**IGHV1-24 (Immunoglobulin heavy variable 1-24) in Homo sapiens [A0A0C4DH33]**

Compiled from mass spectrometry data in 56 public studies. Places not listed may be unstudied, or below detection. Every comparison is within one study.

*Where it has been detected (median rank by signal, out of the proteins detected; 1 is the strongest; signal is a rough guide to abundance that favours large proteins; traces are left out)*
* blood: no. 140 of 950 (1 study)
* seroma fluid: no. 98 of 210 (1 study)
* blood plasma (Homo sapiens with Severe acute respiratory syndrome coronavirus 2): no. 120 of 290 (1 study)
* surgical drain fluid: no. 310 of 1700 (1 study)
* follicular fluid: no. 290 of 980 (1 study)
* bronchoalveolar lavage fluid (Homo sapiens with Severe acute respiratory syndrome coronavirus 2): no. 300 of 720 (1 study)
* blood plasma: no. 240 of 440 (25 studies, middle half 200 to 290)
* blood serum: no. 240 of 440 (9 studies, middle half 210 to 270)
* aqueous humor: no. 550 of 1300 (2 studies, 490 to 610)
* cerebrospinal fluid: no. 570 of 930 (6 studies, 260 to 860)
* bronchoalveolar lavage fluid: no. 800 of 1800 (1 study)
* saliva: no. 540 of 770 (1 study)
* drain fluid: no. 840 of 1500 (1 study)
* sonicate fluid: no. 1300 of 2700 (1 study)
* tear fluid: no. 1500 of 2700 (4 studies, 610 to 1800)
* myocardium: no. 3800 of 6000 (1 study)
* colorectal tumor: no. 5100 of 10000 (1 study)

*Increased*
* COVID-19 patients vs healthy controls [high-abundance-protein-depleted serum from adult humans]: 1.6× (n=7)
* 12 months of age vs 3 months of age [serum from infants in a mother-infant cohort]: 2.1× (n=22)
* reconditioning with whole blood vs decellularized [tissue-engineered human veins]: 4.3× (n=15)

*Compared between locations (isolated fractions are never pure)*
* EV-rich SEC fraction vs bulk protein SEC fraction [Homo sapiens ascites]: 9.4× lower (n=12)